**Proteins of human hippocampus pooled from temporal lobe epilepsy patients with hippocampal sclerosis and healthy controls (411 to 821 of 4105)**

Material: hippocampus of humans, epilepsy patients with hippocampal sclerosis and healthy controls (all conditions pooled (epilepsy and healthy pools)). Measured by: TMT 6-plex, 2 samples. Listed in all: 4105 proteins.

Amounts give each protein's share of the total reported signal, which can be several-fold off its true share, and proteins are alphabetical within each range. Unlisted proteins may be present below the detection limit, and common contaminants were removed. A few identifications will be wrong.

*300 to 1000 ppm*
AP2-associated protein kinase 1 (AAK1) [Q2M2I8]
Abl interactor 1 (ABI1) [Q8IZP0]
Actin-binding LIM protein 1 (ABLIM1) [O14639]
3-ketoacyl-CoA thiolase, mitochondrial (ACAA2) [P42765]
Very long-chain specific acyl-CoA dehydrogenase, mitochondrial (ACADVL) [P49748]
Acetyl-CoA acetyltransferase, cytosolic (ACAT2) [Q9BWD1]
Cytoplasmic aconitate hydratase (ACO1) [P21399]
Alpha-actinin-2 (ACTN2) [P35609]
Actin-related protein 2 (ACTR2) [P61160]
Actin-related protein 3 (ACTR3) [P61158]
Acylphosphatase-2 (ACYP2) [P14621]
Mitochondrial inner membrane m-AAA protease component AFG3L2 (AFG3L2) [Q9Y4W6]
Adenosylhomocysteinase (AHCY) [P23526]
Activator of 90 kDa heat shock protein ATPase homolog 1 (AHSA1) [O95433]
GTP:AMP phosphotransferase AK3, mitochondrial (AK3) [Q9UIJ7]
Adenylate kinase 4, mitochondrial (AK4) [P27144]
Adenylate kinase isoenzyme 5 (AK5) [Q9Y6K8]
Aldo-keto reductase family 1 member A1 (AKR1A1) [P14550]
Aflatoxin B1 aldehyde reductase member 2 (AKR7A2) [O43488]
Annexin A7 (ANXA7) [P20073]
AP-3 complex subunit beta-2 (AP3B2) [Q13367]
Apolipoprotein E (APOE) [P02649]
Beta-arrestin-1 (ARRB1) [P49407]
Atlastin-1 (ATL1) [Q8WXF7]
Plasma membrane calcium-transporting ATPase 2 (ATP2B2) [Q01814]
Plasma membrane calcium-transporting ATPase 4 (ATP2B4) [P23634]
ATP synthase F(1) complex subunit gamma, mitochondrial (ATP5F1C) [P36542]
ATP synthase F(1) complex subunit epsilon, mitochondrial (ATP5F1E) [P56381]
ATP synthase F(0) complex subunit e, mitochondrial (ATP5ME) [P56385]
ATP synthase peripheral stalk subunit b, mitochondrial (ATP5PB) [P24539]
ATP synthase peripheral stalk subunit F6, mitochondrial (ATP5PF) [P18859]
V-type proton ATPase subunit d 1 (ATP6V0D1) [P61421]
V-type proton ATPase subunit D (ATP6V1D) [Q9Y5K8]
B-cell receptor-associated protein 31 (BCAP31) [P51572]
Complement C4-B (C4B) [P0C0L5]
Voltage-dependent calcium channel subunit alpha-2/delta-1 (CACNA2D1) [P54289]
Cell adhesion molecule 2 (CADM2) [Q8N3J6]
Calbindin (CALB1) [P05937]
Calretinin (CALB2) [P22676]
Calreticulin (CALR) [P27797]
Calcium/calmodulin-dependent protein kinase type II subunit delta (CAMK2D) [Q13557]
CaM kinase-like vesicle-associated protein (CAMKV) [Q8NCB2]
Calnexin (CANX) [P27824]
Calcyphosin (CAPS) [Q13938]
F-actin-capping protein subunit alpha-2 (CAPZA2) [P47755]
Peripheral plasma membrane protein CASK (CASK) [O14936]
Caskin-1 (CASKIN1) [Q8WXD9]
Catalase (CAT) [P04040]
Coiled-coil domain-containing protein 6 (CCDC6) [Q16204]
CD59 glycoprotein (CD59) [P13987]
CD9 antigen (CD9) [P21926]
Hsp90 co-chaperone Cdc37 (CDC37) [Q16543]
Cell division control protein 42 homolog (CDC42) [P60953]
Cofilin-2 (CFL2) [Q9Y281]
MICOS complex subunit MIC19 (CHCHD3) [Q9NX63]
Neural cell adhesion molecule L1-like protein (CHL1) [O00533]
Charged multivesicular body protein 4b (CHMP4B) [Q9H444]
CDGSH iron-sulfur domain-containing protein 1 (CISD1) [Q9NZ45]
Cytoskeleton-associated protein 5 (CKAP5) [Q14008]
CLIP-associating protein 2 (CLASP2) [O75122]
Clathrin light chain A (CLTA) [P09496]
Clathrin light chain B (CLTB) [P09497]
Clusterin (CLU) [P10909]
COP9 signalosome complex subunit 4 (COPS4) [Q9BT78]
Coronin-1C (CORO1C) [Q9ULV4]
Coactosin-like protein (COTL1) [Q14019]
Cytochrome c oxidase subunit 5B, mitochondrial (COX5B) [P10606]
Cytochrome c oxidase subunit 6B1 (COX6B1) [P14854]
Quinone oxidoreductase (CRYZ) [Q08257]
Cold shock domain-containing protein E1 (CSDE1) [O75534]
Cystatin-B (CSTB) [P04080]
C-terminal-binding protein 1 (CTBP1) [Q13363]
Catenin beta-1 (CTNNB1) [P35222]
Catenin delta-2 (CTNND2) [Q9UQB3]
Cytoplasmic FMR1-interacting protein 2 (CYFIP2) [Q96F07]
Aspartate--tRNA ligase, cytoplasmic (DARS1) [P14868]
Drebrin-like protein (DBNL) [Q9UJU6]
Lipoamide acyltransferase component of branched-chain alpha-keto acid dehydrogenase complex, mitochondrial (DBT) [P11182]
Serine/threonine-protein kinase DCLK2 (DCLK2) [Q8N568]
Dynactin subunit 2 (DCTN2) [Q13561]
ATP-dependent RNA helicase DDX1 (DDX1) [Q92499]
Probable ATP-dependent RNA helicase DDX17 (DDX17) [Q92841]
2,4-dienoyl-CoA reductase [(3E)-enoyl-CoA-producing], mitochondrial (DECR1) [Q16698]
Disks large homolog 2 (DLG2) [Q15700]
Disks large homolog 3 (DLG3) [Q92796]
Dihydrolipoyllysine-residue succinyltransferase component of 2-oxoglutarate dehydrogenase complex, mitochondrial (DLST) [P36957]
Dematin (DMTN) [Q08495]
DnaJ homolog subfamily A member 2 (DNAJA2) [O60884]
Dynamin-3 (DNM3) [Q9UQ16]
A-type potassium channel modulatory protein DPP6 (DPP6) [P42658]
Cytoplasmic dynein 1 light intermediate chain 1 (DYNC1LI1) [Q9Y6G9]
Cytoplasmic dynein 1 light intermediate chain 2 (DYNC1LI2) [O43237]
Elongation factor 1-beta (EEF1B2) [P24534]
Elongation factor 1-gamma (EEF1G) [P26641]
Eukaryotic translation initiation factor 4 gamma 1 (EIF4G1) [Q04637]
Eukaryotic translation initiation factor 5A-1 (EIF5A) [P63241]
Bifunctional glutamate/proline--tRNA ligase (EPRS1) [P07814]
Epidermal growth factor receptor substrate 15-like 1 (EPS15L1) [Q9UBC2]
ERC protein 2 (ERC2) [O15083]
Electron transfer flavoprotein subunit alpha, mitochondrial (ETFA) [P13804]
Fatty acid-binding protein, brain (FABP7) [O15540]
Four and a half LIM domains protein 1 (FHL1) [Q13642]
Peptidyl-prolyl cis-trans isomerase FKBP4 (FKBP4) [Q02790]
Filamin-C (FLNC) [Q14315]
Flotillin-1 (FLOT1) [O75955]
Flotillin-2 (FLOT2) [Q14254]
Formin-like protein 2 (FMNL2) [Q96PY5]
Glycine--tRNA ligase (GARS1) [P41250]
Gamma-glutamylcyclotransferase (GGCT) [O75223]
Lactoylglutathione lyase (GLO1) [Q04760]
Glia maturation factor beta (GMFB) [P60983]
Guanine nucleotide-binding protein G(i) subunit alpha-1 (GNAI1) [P63096]
Guanine nucleotide-binding protein G(i) subunit alpha-2 (GNAI2) [P04899]
Guanine nucleotide-binding protein G(q) subunit alpha (GNAQ) [P50148]
Guanine nucleotide-binding protein G(I)/G(S)/G(O) subunit gamma-2 (GNG2) [P59768]
Glycerol-3-phosphate dehydrogenase [NAD(+)], cytoplasmic (GPD1) [P21695]
Glycerol-3-phosphate dehydrogenase 1-like protein (GPD1L) [Q8N335]
Gephyrin (GPHN) [Q9NQX3]
G protein-regulated inducer of neurite outgrowth 1 (GPRIN1) [Q7Z2K8]
Phospholipid hydroperoxide glutathione peroxidase GPX4 (GPX4) [P36969]
Growth factor receptor-bound protein 2 (GRB2) [P62993]
Glutamate receptor 2 (GRIA2) [P42262]
GRIP1-associated protein 1 (GRIPAP1) [Q4V328]
Glutathione reductase, mitochondrial (GSR) [P00390]
Glutathione synthetase (GSS) [P48637]
Glutathione S-transferase Mu 2 (GSTM2) [P28161]
Histone H4 (H4C1) [P62805]
Trifunctional enzyme subunit beta, mitochondrial (HADHB) [P55084]
Hyaluronan and proteoglycan link protein 2 (HAPLN2) [Q9GZV7]
Hemoglobin subunit delta (HBD) [P02042]
Hepatocyte growth factor-regulated tyrosine kinase substrate (HGS) [O14964]
Adenosine 5'-monophosphoramidase HINT1 (HINT1) [P49773]
Heterogeneous nuclear ribonucleoprotein A1 (HNRNPA1) [P09651]
Heterogeneous nuclear ribonucleoprotein A3 (HNRNPA3) [P51991]
Heterogeneous nuclear ribonucleoproteins C1/C2 (HNRNPC) [P07910]
Heterogeneous nuclear ribonucleoprotein D-like (HNRNPDL) [O14979]
Heterogeneous nuclear ribonucleoprotein K (HNRNPK) [P61978]
Heterogeneous nuclear ribonucleoprotein L (HNRNPL) [P14866]
Heterogeneous nuclear ribonucleoprotein M (HNRNPM) [P52272]
Homer protein homolog 1 (HOMER1) [Q86YM7]
Neuron-specific calcium-binding protein hippocalcin (HPCA) [P84074]
Hypoxanthine-guanine phosphoribosyltransferase (HPRT1) [P00492]
Peroxisomal multifunctional enzyme type 2 (HSD17B4) [P51659]
Basement membrane-specific heparan sulfate proteoglycan core protein (HSPG2) [P98160]
Hypoxia up-regulated protein 1 (HYOU1) [Q9Y4L1]
Isocitrate dehydrogenase [NADP] cytoplasmic (IDH1) [O75874]
Immunoglobulin heavy constant alpha 1 (IGHA1) [P01876]
Immunoglobulin heavy constant gamma 2 (IGHG2) [P01859]
Immunoglobulin lambda constant 2 (IGLC2) [P0DOY2]
Interleukin enhancer-binding factor 3 (ILF3) [Q12906]
Inositol monophosphatase 1 (IMPA1) [P29218]
Intersectin-1 (ITSN1) [Q15811]
Kelch repeat and BTB domain-containing protein 11 (KBTBD11) [O94819]
Uncharacterized protein KIAA0513 (KIAA0513) [O60268]
Kinesin-like protein KIF21A (KIF21A) [Q7Z4S6]
Kinesin-like protein KIF2A (KIF2A) [O00139]
Importin subunit beta-1 (KPNB1) [Q14974]
Kinectin (KTN1) [Q86UP2]
Mitochondrial proton/calcium exchanger protein (LETM1) [O95202]
Lethal(2) giant larvae protein homolog 1 (LLGL1) [Q15334]
Leucine-rich repeat-containing protein 47 (LRRC47) [Q8N1G4]
Leukotriene A-4 hydrolase (LTA4H) [P09960]
Myelin-associated glycoprotein (MAG) [P20916]
Microtubule-associated protein 1 light chain 3 alpha (MAP1LC3A) [Q9H492]
Mitogen-activated protein kinase 1 (MAPK1) [P28482]
Mitogen-activated protein kinase 3 (MAPK3) [P27361]
S-adenosylmethionine synthase isoform type-2 (MAT2A) [P31153]
NADP-dependent malic enzyme (ME1) [P48163]
NADP-dependent malic enzyme, mitochondrial (ME3) [Q16798]
Metallothionein-2 (MT2A) [P02795]
Microtubule cross-linking factor 3 (MTCL3) [Q5TF21]
Myosin light polypeptide 6 (MYL6) [P60660]
Unconventional myosin-XVIIIa (MYO18A) [Q92614]
Nicotinamide phosphoribosyltransferase (NAMPT) [P43490]
Neurochondrin (NCDN) [Q9UBB6]
Nck-associated protein 1 (NCKAP1) [Q9Y2A7]
Nucleolin (NCL) [P19338]
Protein NDRG2 (NDRG2) [Q9UN36]
NADH dehydrogenase [ubiquinone] 1 alpha subcomplex subunit 10, mitochondrial (NDUFA10) [O95299]
NADH dehydrogenase [ubiquinone] 1 alpha subcomplex subunit 8 (NDUFA8) [P51970]
NADH dehydrogenase [ubiquinone] 1 alpha subcomplex subunit 9, mitochondrial (NDUFA9) [Q16795]
NADH dehydrogenase [ubiquinone] 1 beta subcomplex subunit 10 (NDUFB10) [O96000]
NADH dehydrogenase [ubiquinone] iron-sulfur protein 6, mitochondrial (NDUFS6) [O75380]
NADH dehydrogenase [ubiquinone] flavoprotein 2, mitochondrial (NDUFV2) [P19404]
Adaptin ear-binding coat-associated protein 1 (NECAP1) [Q8NC96]
Neuronal growth regulator 1 (NEGR1) [Q7Z3B1]
Protein NipSnap homolog 1 (NIPSNAP1) [Q9BPW8]
Protein NipSnap homolog 2 (NIPSNAP2) [O75323]
Non-POU domain-containing octamer-binding protein (NONO) [Q15233]
Nucleophosmin (NPM1) [P06748]
NSFL1 cofactor p47 (NSFL1C) [Q9UNZ2]
Nuclear migration protein nudC (NUDC) [Q9Y266]
UDP-N-acetylglucosamine--peptide N-acetylglucosaminyltransferase 110 kDa subunit (OGT) [O15294]
Oligodendrocyte-myelin glycoprotein (OMG) [P23515]
Opioid-binding protein/cell adhesion molecule (OPCML) [Q14982]
Oxidation resistance protein 1 (OXR1) [Q8N573]
Proliferation-associated protein 2G4 (PA2G4) [Q9UQ80]
Serine/threonine-protein kinase PAK 1 (PAK1) [Q13153]
Serine/threonine-protein kinase PAK 3 (PAK3) [O75914]
Pyruvate carboxylase, mitochondrial (PC) [P11498]
Propionyl-CoA carboxylase alpha chain, mitochondrial (PCCA) [P05165]
Protocadherin-1 (PCDH1) [Q08174]
cGMP-dependent 3',5'-cyclic phosphodiesterase (PDE2A) [O00408]
Pyridoxal kinase (PDXK) [O00764]
ATP-dependent 6-phosphofructokinase, liver type (PFKL) [P17858]
6-phosphogluconolactonase (PGLS) [O95336]
Membrane-associated progesterone receptor component 1 (PGRMC1) [O00264]
Peptidyl-prolyl cis-trans isomerase NIMA-interacting 1 (PIN1) [Q13526]
Phosphatidylinositol 5-phosphate 4-kinase type-2 beta (PIP4K2B) [P78356]
1-phosphatidylinositol 4,5-bisphosphate phosphodiesterase delta-1 (PLCD1) [P51178]
Plastin-3 (PLS3) [P13797]
Inorganic pyrophosphatase (PPA1) [Q15181]
Liprin-alpha-3 (PPFIA3) [O75145]
Peptidyl-prolyl cis-trans isomerase F, mitochondrial (PPIF) [P30405]
Protein phosphatase 1 regulatory subunit 7 (PPP1R7) [Q15435]
Serine/threonine-protein phosphatase 2A 55 kDa regulatory subunit B alpha isoform (PPP2R2A) [P63151]
cAMP-dependent protein kinase catalytic subunit beta (PRKACB) [P22694]
cAMP-dependent protein kinase type II-alpha regulatory subunit (PRKAR2A) [P13861]
cAMP-dependent protein kinase type II-beta regulatory subunit (PRKAR2B) [P31323]
Protein kinase C beta type (PRKCB) [P05771]
Proteasome subunit alpha type-3 (PSMA3) [P25788]
Proteasome subunit alpha type-6 (PSMA6) [P60900]
Proteasome subunit alpha type-7 (PSMA7) [O14818]
26S proteasome regulatory subunit 7 (PSMC2) [P35998]
26S proteasome regulatory subunit 10B (PSMC6) [P62333]
Prostaglandin E synthase 3 (PTGES3) [Q15185]
Protein-tyrosine kinase 2-beta (PTK2B) [Q14289]
Tyrosine-protein phosphatase non-receptor type 11 (PTPN11) [Q06124]
Transcriptional activator protein Pur-alpha (PURA) [Q00577]
Glycogen phosphorylase, muscle form (PYGM) [P11217]
Ras-related protein Rab-10 (RAB10) [P61026]
Ras-related protein Rab-14 (RAB14) [P61106]
Ras-related protein Rab-1A (RAB1A) [P62820]
Ras-related protein Rab-2A (RAB2A) [P61019]
Ras-related protein Rab-7a (RAB7A) [P51149]
Small ribosomal subunit protein RACK1 (RACK1) [P63244]
UV excision repair protein RAD23 homolog B (RAD23B) [P54727]
Ran-specific GTPase-activating protein (RANBP1) [P43487]
Transforming protein RhoA (RHOA) [P61586]
Rho-related GTP-binding protein RhoB (RHOB) [P62745]
2-iminobutanoate/2-iminopropanoate deaminase (RIDA) [P52758]
Ribonuclease inhibitor (RNH1) [P13489]
Rabphilin-3A (RPH3A) [Q9Y2J0]
Large ribosomal subunit protein P2 (RPLP2) [P05387]
RNA-splicing ligase RtcB homolog (RTCB) [Q9Y3I0]
Reticulon-1 (RTN1) [Q16799]
Protein S100-A13 (S100A13) [Q99584]
Succinate dehydrogenase [ubiquinone] iron-sulfur subunit, mitochondrial (SDHB) [P21912]
Septin-8 (SEPTIN8) [Q92599]
Splicing factor, proline- and glutamine-rich (SFPQ) [P23246]
Sideroflexin-1 (SFXN1) [Q9H9B4]
SH3-containing GRB2-like protein 3-interacting protein 1 (SGIP1) [Q9BQI5]
Endophilin-A3 (SH3GL3) [Q99963]
Shootin-1 (SHTN1) [A0MZ66]
S-phase kinase-associated protein 1 (SKP1) [P63208]
Electrogenic aspartate/glutamate antiporter SLC25A12, mitochondrial (SLC25A12) [O75746]
Mitochondrial glutamate carrier 1 (SLC25A22) [Q9H936]
Solute carrier family 25 member 3 (SLC25A3) [Q00325]
Amino acid transporter heavy chain SLC3A2 (SLC3A2) [P08195]
Sodium/calcium exchanger 2 (SLC8A2) [Q9UPR5]
Staphylococcal nuclease domain-containing protein 1 (SND1) [Q7KZF4]
Alpha-1-syntrophin (SNTA1) [Q13424]
SRC kinase signaling inhibitor 1 (SRCIN1) [Q9C0H9]
Sorcin (SRI) [P30626]
Hsc70-interacting protein (ST13) [P50502]
Serine-threonine kinase receptor-associated protein (STRAP) [Q9Y3F4]
Succinate--CoA ligase [ADP/GDP-forming] subunit alpha, mitochondrial (SUCLG1) [P53597]
Protein SGT1 homolog (SUGT1) [Q9Y2Z0]
Heterogeneous nuclear ribonucleoprotein Q (SYNCRIP) [O60506]
Ras/Rap GTPase-activating protein SynGAP (SYNGAP1) [Q96PV0]
Tubulin-specific chaperone A (TBCA) [O75347]
Tubulin-folding cofactor B (TBCB) [Q99426]
Thy-1 membrane glycoprotein (THY1) [P04216]
Tight junction protein 1 (TJP1) [Q07157]
Tumor protein D52 (TPD52) [P55327]
Tropomyosin alpha-3 chain (TPM3) [P06753]
Tropomyosin alpha-4 chain (TPM4) [P67936]
Translationally-controlled tumor protein (TPT1) [P13693]
Thioredoxin (TXN) [P10599]
Ubiquitin-conjugating enzyme E2 N (UBE2N) [P61088]
Ubiquitin-conjugating enzyme E2 variant 2 (UBE2V2) [Q15819]
Cytochrome b-c1 complex subunit 7 (UQCRB) [P14927]
Putative cytochrome b-c1 complex subunit Rieske-like protein 1 (UQCRFS1P1) [P0C7P4]
Vesicle-associated membrane protein 2 (VAMP2) [P63027]
Vesicle-associated membrane protein-associated protein B/C (VAPB) [O95292]
Tryptophan--tRNA ligase, cytoplasmic (WARS1) [P23381]
Actin-binding protein WASF1 (WASF1) [Q92558]
WD repeat-containing protein 44 (WDR44) [Q5JSH3]
X-ray repair cross-complementing protein 5 (XRCC5) [P13010]
X-ray repair cross-complementing protein 6 (XRCC6) [P12956]
Tyrosine--tRNA ligase, cytoplasmic (YARS1) [P54577]
14-3-3 protein beta/alpha (YWHAB) [P31946]

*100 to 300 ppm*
Short/branched chain specific acyl-CoA dehydrogenase, mitochondrial (ACADSB) [P45954]
Gamma-adducin (ADD3) [Q9UEY8]
Annexin A11 (ANXA11) [P50995]
Sodium/potassium-transporting ATPase subunit beta-2 (ATP1B2) [P14415]
ATP synthase F(0) complex subunit g, mitochondrial (ATP5MG) [O75964]
V-type proton ATPase subunit H (ATP6V1H) [Q9UI12]
Phospholipid-transporting ATPase IA (ATP8A1) [Q9Y2Q0]
Complement component 1 Q subcomponent-binding protein, mitochondrial (C1QBP) [Q07021]
Cyclin-dependent kinase 5 (CDK5) [Q00535]
Secretogranin-1 (CHGB) [P05060]
Claudin-11 (CLDN11) [O75508]
Chloride intracellular channel protein 4 (CLIC4) [Q9Y696]
CAP-Gly domain-containing linker protein 1 (CLIP1) [P30622]
UMP-CMP kinase (CMPK1) [P30085]
CB1 cannabinoid receptor-interacting protein 1 (CNRIP1) [Q96F85]
COP9 signalosome complex subunit 2 (COPS2) [P61201]
Cytochrome c oxidase subunit 6C (COX6C) [P09669]
Cytochrome c oxidase subunit 7C, mitochondrial (COX7C) [P15954]
Carboxypeptidase E (CPE) [P16870]
Cysteine-rich protein 2 (CRIP2) [P52943]
Crk-like protein (CRKL) [P46109]
Cathepsin B (CTSB) [P07858]
D-glutamate cyclase, mitochondrial (DGLUCY) [Q7Z3D6]
Disks large-associated protein 1 (DLGAP1) [O14490]
Cytoplasmic dynein 1 intermediate chain 1 (DYNC1I1) [O14576]
Dynein light chain 2, cytoplasmic (DYNLL2) [Q96FJ2]
Delta(3,5)-Delta(2,4)-dienoyl-CoA isomerase, mitochondrial (ECH1) [Q13011]
Elongin-B (ELOB) [Q15370]
Alpha-endosulfine (ENSA) [O43768]
Epsin-1 (EPN1) [Q9Y6I3]
Oxaloacetate tautomerase FAHD2A, mitochondrial (FAHD2A) [Q96GK7]
Fibrinogen gamma chain (FGG) [P02679]
Peptidyl-prolyl cis-trans isomerase FKBP3 (FKBP3) [Q00688]
Filamin-B (FLNB) [O75369]
Ferritin light chain (FTL) [P02792]
Gamma-aminobutyric acid receptor-associated protein-like 2 (GABARAPL2) [P60520]
Glutamate decarboxylase 2 (GAD2) [Q05329]
Neutral alpha-glucosidase AB (GANAB) [Q14697]
Ganglioside-induced differentiation-associated protein 1 (GDAP1) [Q8TB36]
ARF GTPase-activating protein GIT1 (GIT1) [Q9Y2X7]
Glycolipid transfer protein (GLTP) [Q9NZD2]
Neuronal membrane glycoprotein M6-a (GPM6A) [P51674]
Histone H2A type 1-B/E (H2AC4) [P04908]
Hyaluronan and proteoglycan link protein 1 (HAPLN1) [P10915]
Vigilin (HDLBP) [Q00341]
Heterogeneous nuclear ribonucleoprotein D0 (HNRNPD) [Q14103]
Heterogeneous nuclear ribonucleoprotein U-like protein 2 (HNRNPUL2) [Q1KMD3]
Haptoglobin (HP) [P00738]
3-hydroxyacyl-CoA dehydrogenase type-2 (HSD17B10) [Q99714]
Hydroxysteroid dehydrogenase-like protein 2 (HSDL2) [Q6YN16]
Iron-sulfur cluster assembly enzyme ISCU (ISCU) [Q9H1K1]
KH domain-containing, RNA-binding, signal transduction-associated protein 1 (KHDRBS1) [Q07666]
Far upstream element-binding protein 2 (KHSRP) [Q92945]
Kinesin-like protein KIF1A (KIF1A) [Q12756]
Phospholysine phosphohistidine inorganic pyrophosphate phosphatase (LHPP) [Q9H008]
Lon protease homolog, mitochondrial (LONP1) [P36776]
Lymphocyte antigen 6H (LY6H) [O94772]
Matrin-3 (MATR3) [P43243]
Misshapen-like kinase 1 (MINK1) [Q8N4C8]
Nucleosome assembly protein 1-like 4 (NAP1L4) [Q99733]
Protein NDRG4 (NDRG4) [Q9ULP0]
NADH dehydrogenase [ubiquinone] 1 alpha subcomplex subunit 6 (NDUFA6) [P56556]
Omega-amidase NIT2 (NIT2) [Q9NQR4]
Nucleoside diphosphate kinase B (NME2) [P22392]
Neurogranin (NRGN) [Q92686]
Neurotrimin (NTM) [Q9P121]
Optineurin (OPTN) [Q96CV9]
Ubiquitin thioesterase OTUB1 (OTUB1) [Q96FW1]
Phosphofurin acidic cluster sorting protein 1 (PACS1) [Q6VY07]
Protein-arginine deiminase type-2 (PADI2) [Q9Y2J8]
Bifunctional phosphoribosylaminoimidazole carboxylase/phosphoribosylaminoimidazole succinocarboxamide synthetase (PAICS) [P22234]
Protein PALS2 (PALS2) [Q9NZW5]
Propionyl-CoA carboxylase beta chain, mitochondrial (PCCB) [P05166]
ProSAAS (PCSK1N) [Q9UHG2]
Programmed cell death protein 5 (PDCD5) [O14737]
Protein disulfide-isomerase A6 (PDIA6) [Q15084]
Glucose 1,6-bisphosphate synthase (PGM2L1) [Q6PCE3]
Phytanoyl-CoA hydroxylase-interacting protein-like (PHYHIPL) [Q96FC7]
PITH domain-containing protein 1 (PITHD1) [Q9GZP4]
Phosphatidylinositol transfer protein alpha isoform (PITPNA) [Q00169]
Myelin P2 protein (PMP2) [P02689]
Protein phosphatase methylesterase 1 (PPME1) [Q9Y570]
Serine/threonine-protein phosphatase PP1-alpha catalytic subunit (PPP1CA) [P62136]
Neurabin-2 (PPP1R9B) [Q96SB3]
Serine/threonine-protein phosphatase 2B catalytic subunit beta isoform (PPP3CB) [P16298]
Serine/threonine-protein phosphatase 5 (PPP5C) [P53041]
Glucosidase 2 subunit beta (PRKCSH) [P14314]
Ribose-phosphate pyrophosphokinase 1 (PRPS1) [P60891]
Proteasome subunit alpha type-1 (PSMA1) [P25786]
Proteasome subunit alpha type-5 (PSMA5) [P28066]
26S proteasome regulatory subunit 6A (PSMC3) [P17980]
26S proteasome regulatory subunit 8 (PSMC5) [P62195]
Ras-related protein Rab-6B (RAB6B) [Q9NRW1]
Rab GTPase-binding effector protein 1 (RABEP1) [Q15276]
Ras-related protein Ral-A (RALA) [P11233]
Arginine--tRNA ligase, cytoplasmic (RARS1) [P54136]
RNA-binding motif protein, X chromosome (RBMX) [P38159]
Large ribosomal subunit protein uL10 (RPLP0) [P05388]
Small ribosomal subunit protein eS12 (RPS12) [P25398]
Small ribosomal subunit protein eS19 (RPS19) [P39019]
Protein S100-B (S100B) [P04271]
Ribosome maturation protein SBDS (SBDS) [Q9Y3A5]
Adapter SH3BGRL (SH3BGRL) [O75368]
ADP/ATP translocase 2 (SLC25A5) [P05141]
Sorting nexin-6 (SNX6) [Q9UNH7]
Sorbin and SH3 domain-containing protein 1 (SORBS1) [Q9BX66]
SLIT-ROBO Rho GTPase-activating protein 2 (SRGAP2) [O75044]
Single-stranded DNA-binding protein, mitochondrial (SSBP1) [Q04837]
Synaptopodin (SYNPO) [Q8N3V7]
Transgelin (TAGLN) [Q01995]
Tight junction protein 2 (TJP2) [Q9UDY2]
Thioredoxin reductase 1, cytoplasmic (TXNRD1) [Q16881]
General vesicular transport factor p115 (USO1) [O60763]
Ubiquitin carboxyl-terminal hydrolase 14 (USP14) [P54578]
Vesicle-associated membrane protein-associated protein A (VAPA) [Q9P0L0]
Actin nucleation-promoting factor WASL (WASL) [O00401]
WD repeat-containing protein 7 (WDR7) [Q9Y4E6]
WAS/WASL-interacting protein family member 3 (WIPF3) [A6NGB9]
Xaa-Pro aminopeptidase 1 (XPNPEP1) [Q9NQW7]